**Felis catus CUTA (CutA divalent cation tolerance homolog)**

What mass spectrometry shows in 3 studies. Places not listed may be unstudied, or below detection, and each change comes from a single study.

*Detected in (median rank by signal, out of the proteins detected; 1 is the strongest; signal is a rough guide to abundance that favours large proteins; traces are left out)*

  skeletal muscle — no. 130 of 2100 (1 study)
  oocytes — no. 380 of 3200 (1 study)
  connective tissue — no. 420 of 1800 (1 study)
  brain — no. 640 of 1300 (1 study)